**D0VX31, Mitochondrial ubiquinol-cytochrome-c reductase complex core protein i, Gallus gallus**

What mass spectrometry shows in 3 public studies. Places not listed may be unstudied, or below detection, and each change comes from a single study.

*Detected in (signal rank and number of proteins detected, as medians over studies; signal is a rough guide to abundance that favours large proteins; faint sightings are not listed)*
  breast muscle  #150 of 1300 (1 study)
  chondrogenic micromass culture  #1000 of 5900 (1 study)
  embryonic fibroblasts  #1300 of 2300 (1 study)

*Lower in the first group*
  day 6 vs day 1 of chondrogenic culture — chondrogenic micromass cultures from chicken embryonic limb bud chondroprogenitor cells — 1.9x (n=3)